Protein composition of human left ventricle from peripartum cardiomyopathy, familial dilated cardiomyopathy and non-failing donor hearts (rows 1–195 of 4294)

Frozen left ventricular tissue from women with peripartum cardiomyopathy, patients with familial dilated cardiomyopathy and non-failing donor hearts was powdered and digested. The tryptic peptides were measured by label-free data-independent acquisition mass spectrometry. Peripartum cardiomyopathy is heart failure with ventricular dilatation that appears late in pregnancy or after delivery. Here all three groups are pooled to describe what ventricular tissue contains.

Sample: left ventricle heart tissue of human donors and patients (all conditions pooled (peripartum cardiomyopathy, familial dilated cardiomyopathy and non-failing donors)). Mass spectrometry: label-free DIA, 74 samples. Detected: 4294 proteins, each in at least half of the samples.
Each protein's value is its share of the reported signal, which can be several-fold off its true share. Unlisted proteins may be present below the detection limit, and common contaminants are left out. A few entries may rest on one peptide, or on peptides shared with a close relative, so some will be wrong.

| rank | gene | protein id | abundance (%) |
| --- | --- | --- | --- |
| 1 | MB | P02144 | 4.9 |
| 2 | MYL2 | P10916 | 4.6 |
| 3 | HBD/HBE1/HBB/… | P02042 | 4.2 |
| 4 | MYL3 | P08590 | 4.1 |
| 5 | ALB | P02768 | 2.9 |
| 6 | MYH7 | P12883 | 2.8 |
| 7 | TPM3/TPM2/TPM1/… | P06753 | 2.5 |
| 8 | POTEF/POTEI/ACTB/… | A5A3E0 | 2.1 |
| 9 | ACTG2/ACTA1 | P63267 | 2.1 |
| 10 | HBB | P68871 | 1.7 |
| 11 | TPM1 | P09493 | 1.6 |
| 12 | MYL5 | Q02045 | 1.5 |
| 13 | TNNT2 | P45379 | 1.5 |
| 14 | ACTB/ACTG1/ACTG2/… | P60709 | 1.4 |
| 15 | HBA1 | P69905 | 1.2 |
| 16 | FABP3 | P05413 | 1.2 |
| 17 | MYH3/MYH1/MYH7/… | P11055 | 1.1 |
| 18 | CKMT2 | P17540 | 1.1 |
| 19 | MYH7B/MYH3/MYH1/… | A7E2Y1 | 1 |
| 20 | TNNI3 | P19429 | 0.98 |
| 21 | CRYAB | P02511 | 0.94 |
| 22 | CKM | P06732 | 0.87 |
| 23 | MDH1 | P40925 | 0.86 |
| 24 | DES | P17661 | 0.77 |
| 25 | ATP5F1A | P25705 | 0.71 |
| 26 | SLC25A4 | P12235 | 0.7 |
| 27 | SLC25A5/SLC25A4/SLC25A6/… | P05141 | 0.7 |
| 28 | ATP5F1B | P06576 | 0.7 |
| 29 | HBZ/HBA1 | P02008 | 0.59 |
| 30 | HSPB1 | P04792 | 0.56 |
| 31 | CKMT1A/CKMT2 | P12532 | 0.54 |
| 32 | MYH1/MYH7/MYH6/… | P12882 | 0.53 |
| 33 | GAPDH | P04406 | 0.52 |
| 34 | LDHB | P07195 | 0.51 |
| 35 | TPM2/TPM1 | P07951 | 0.51 |
| 36 | ACTN1/ACTN2 | P12814 | 0.5 |
| 37 | LDB3 | O75112 | 0.47 |
| 38 | MT-CO2 | P00403 | 0.45 |
| 39 | H2AX/H2AC21 | P16104 | 0.45 |
| 40 | TNNC1 | P63316 | 0.44 |
| 41 | COX5A | P20674 | 0.43 |
| 42 | MYL1/MYL3 | P05976 | 0.41 |
| 43 | ACTN2 | P35609 | 0.4 |
| 44 | CYCS | P99999 | 0.39 |
| 45 | IGHG1 | P01857 | 0.38 |
| 46 | IDH2 | P48735 | 0.38 |
| 47 | ACO2 | Q99798 | 0.34 |
| 48 | PGAM2/PGAM1/PGAM4 | P15259 | 0.34 |
| 49 | H2BK1/H2BC12/H2BC17/… | A0A2R8Y619 | 0.33 |
| 50 | ALDOA | P04075 | 0.31 |
| 51 | MDH2 | P40926 | 0.31 |
| 52 | IDH1/IDH2 | O75874 | 0.31 |
| 53 | COX5B | P10606 | 0.31 |
| 54 | KRT8/VIM/KRT7/… | P05787 | 0.31 |
| 55 | SERPINA1 | P01009 | 0.3 |
| 56 | PPIA | P62937 | 0.3 |
| 57 | ACTN4/ACTN1/ACTN2/… | O43707 | 0.28 |
| 58 | ATP5MF | P56134 | 0.28 |
| 59 | COX6B1 | P14854 | 0.28 |
| 60 | COX4I1 | P13073 | 0.26 |
| 61 | LDHA/LDHB | P00338 | 0.25 |
| 62 | NEFL/NEFM/VIM/… | P07196 | 0.25 |
| 63 | MYOZ2 | Q9NPC6 | 0.25 |
| 64 | ATP5PD | O75947 | 0.25 |
| 65 | IGKC | P01834 | 0.25 |
| 66 | ATP5MG | O75964 | 0.24 |
| 67 | SOD2 | P04179 | 0.24 |
| 68 | PGK1 | P00558 | 0.23 |
| 69 | IGHG2/IGHG3/IGHG4 | P01859 | 0.23 |
| 70 | ACTA1 | P68133 | 0.23 |
| 71 | TUBB/TUBB4B/TUBB3/… | P07437 | 0.22 |
| 72 | PDLIM5 | Q96HC4 | 0.22 |
| 73 | SLC25A3 | Q00325 | 0.22 |
| 74 | VIM/DES | P08670 | 0.21 |
| 75 | UQCRFS1 | P47985 | 0.21 |
| 76 | TUBA4A/TUBA1C/TUBA8 | P68366 | 0.2 |
| 77 | ACAT1 | P24752 | 0.2 |
| 78 | APOA1 | P02647 | 0.2 |
| 79 | NDUFV2 | P19404 | 0.2 |
| 80 | EEF1A2 | Q05639 | 0.2 |
| 81 | CS | O75390 | 0.2 |
| 82 | PEBP1 | P30086 | 0.19 |
| 83 | CSRP3 | P50461 | 0.19 |
| 84 | TPI1 | P60174 | 0.19 |
| 85 | NDUFA4 | O00483 | 0.18 |
| 86 | TUBA1C | Q9BQE3 | 0.18 |
| 87 | LGALS1 | P09382 | 0.18 |
| 88 | TUBB4A/TUBB4B/TUBB8 | P04350 | 0.18 |
| 89 | MYBPC3 | Q14896 | 0.18 |
| 90 | PMP2/FABP3 | P02689 | 0.18 |
| 91 | ENO1/ENO2/ENO3 | P06733 | 0.18 |
| 92 | AK1 | P00568 | 0.18 |
| 93 | PRDX3 | P30048 | 0.17 |
| 94 | HSPA8/HSPA6/HSPA1L/… | P11142 | 0.17 |
| 95 | MYH13 | Q9UKX3 | 0.17 |
| 96 | SORBS2 | O94875 | 0.17 |
| 97 | CKB | P12277 | 0.17 |
| 98 | SOD1 | P00441 | 0.17 |
| 99 | TF | P02787 | 0.16 |
| 100 | HSPE1 | P61604 | 0.16 |
| 101 | HSPB6 | O14558 | 0.16 |
| 102 | GOT1 | P17174 | 0.16 |
| 103 | GOT2 | P00505 | 0.16 |
| 104 | DLD | P09622 | 0.16 |
| 105 | ATP5ME | P56385 | 0.16 |
| 106 | DBI | P07108 | 0.15 |
| 107 | H4C1 | P62805 | 0.15 |
| 108 | DECR1 | Q16698 | 0.15 |
| 109 | NDUFAB1 | O14561 | 0.15 |
| 110 | IGLC7/IGLL5/IGLC3 | A0M8Q6 | 0.15 |
| 111 | S100A1 | P23297 | 0.15 |
| 112 | UQCRB | P14927 | 0.14 |
| 113 | CYC1 | P08574 | 0.14 |
| 114 | HRC | P23327 | 0.14 |
| 115 | PDLIM1 | O00151 | 0.14 |
| 116 | COX7C | P15954 | 0.14 |
| 117 | ATP5PF | P18859 | 0.14 |
| 118 | HP | P00738 | 0.13 |
| 119 | HADHA | P40939 | 0.13 |
| 120 | UQCRC1 | P31930 | 0.13 |
| 121 | HADH | Q16836 | 0.13 |
| 122 | MIF | P14174 | 0.13 |
| 123 | PRDX5 | P30044 | 0.13 |
| 124 | PRDX2 | P32119 | 0.12 |
| 125 | TNNT1/TNNT2 | P13805 | 0.12 |
| 126 | LUM | P51884 | 0.12 |
| 127 | FLNC | Q14315 | 0.12 |
| 128 | VDAC1 | P21796 | 0.12 |
| 129 | ETFA | P13804 | 0.12 |
| 130 | ACADM | P11310 | 0.12 |
| 131 | UQCRH | P07919 | 0.12 |
| 132 | COX7A1 | P24310 | 0.12 |
| 133 | ATP5F1C | P36542 | 0.11 |
| 134 | OXCT1 | P55809 | 0.11 |
| 135 | PKM | P14618 | 0.11 |
| 136 | SDHB | P21912 | 0.11 |
| 137 | AHNAK | Q09666 | 0.11 |
| 138 | PSAP | P07602 | 0.11 |
| 139 | NDUFB10 | O96000 | 0.11 |
| 140 | PRDX6 | P30041 | 0.11 |
| 141 | HSPB7 | Q9UBY9 | 0.11 |
| 142 | YWHAQ/YWHAB/SFN/… | P27348 | 0.11 |
| 143 | CTSD | P07339 | 0.11 |
| 144 | COX6C | P09669 | 0.11 |
| 145 | TUFM | P49411 | 0.1 |
| 146 | HSPA5/HSPA8/HSPA1L/… | P11021 | 0.1 |
| 147 | ATP5PO | P48047 | 0.1 |
| 148 | DLST | P36957 | 0.1 |
| 149 | HADHB | P55084 | 0.1 |
| 150 | DCN | P07585 | 0.1 |
| 151 | ETFB | P38117 | 0.1 |
| 152 | NDUFS3 | O75489 | 0.098 |
| 153 | CFL1/CFL2 | P23528 | 0.093 |
| 154 | PDHA1 | P08559 | 0.092 |
| 155 | NDUFS4 | O43181 | 0.092 |
| 156 | NNT | Q13423 | 0.092 |
| 157 | HPX | P02790 | 0.092 |
| 158 | ATP5F1D | P30049 | 0.09 |
| 159 | HSPA1L | P34931 | 0.09 |
| 160 | PARK7 | Q99497 | 0.089 |
| 161 | TCAP | O15273 | 0.089 |
| 162 | NDUFA2 | O43678 | 0.089 |
| 163 | H2BC12/H2BC17/H2BC12L/… | O60814 | 0.088 |
| 164 | SUCLG1 | P53597 | 0.088 |
| 165 | CDH2 | P19022 | 0.088 |
| 166 | HSPA6 | P17066 | 0.087 |
| 167 | ECH1 | Q13011 | 0.087 |
| 168 | ORM1/ORM2 | P02763 | 0.087 |
| 169 | ACAA2 | P42765 | 0.086 |
| 170 | PGAM1/PGAM4 | P18669 | 0.085 |
| 171 | RPS27A | P62979 | 0.082 |
| 172 | TRAP1 | Q12931 | 0.08 |
| 173 | IGLL5/IGLC3 | B9A064 | 0.08 |
| 174 | MYL4 | P12829 | 0.08 |
| 175 | H2AC4/H2AC11/H2AC7/… | P04908 | 0.08 |
| 176 | FHL1 | Q13642 | 0.08 |
| 177 | GATD3 | P0DPI2 | 0.079 |
| 178 | FHL2 | Q14192 | 0.078 |
| 179 | FH | P07954 | 0.078 |
| 180 | HSPA9 | P38646 | 0.077 |
| 181 | PDHB | P11177 | 0.076 |
| 182 | CASQ2 | O14958 | 0.076 |
| 183 | EZR/MSN/RDX | P15311 | 0.076 |
| 184 | GPI | P06744 | 0.075 |
| 185 | PFN1 | P07737 | 0.075 |
| 186 | VDAC2 | P45880 | 0.074 |
| 187 | C1QBP | Q07021 | 0.074 |
| 188 | HSPD1 | P10809 | 0.073 |
| 189 | NDUFS8 | O00217 | 0.073 |
| 190 | ACADVL | P49748 | 0.073 |
| 191 | HSP90AA1/HSP90AB1/HSP90AA2P/… | P07900 | 0.072 |
| 192 | XIRP1 | Q702N8 | 0.069 |
| 193 | CYB5R3 | P00387 | 0.069 |
| 194 | NDUFA8 | P51970 | 0.069 |
| 195 | GSTO1 | P78417 | 0.068 |

Sarcomeric proteins dominate the top of the list: ventricular myosin light chains, beta-myosin heavy chain, tropomyosin, cardiac troponins and actin. Myoglobin, heart fatty acid-binding protein, the creatine kinases and respiratory-chain and ATP synthase subunits reflect the heart's oxidative energy supply. Haemoglobin, albumin and immunoglobulin come from blood retained in the tissue, and some entries are labelled with related isoforms such as POTEF or myosin-3 only because their peptides are shared with the cardiac forms.